# PC O-41:8

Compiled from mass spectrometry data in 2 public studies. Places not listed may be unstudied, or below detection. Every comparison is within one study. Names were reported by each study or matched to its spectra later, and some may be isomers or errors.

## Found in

heart (Mus musculus)  2 studies

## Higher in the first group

heart of 75-day-old mice | high fat diet vs control diet, in CHCHD10 S55L heterozygous mice | 1.6× (n=8)

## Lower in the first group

heart of 75-day-old mice | CHCHD10 S55L mutant vs wild type, both on control diet | 4.5× (n=8)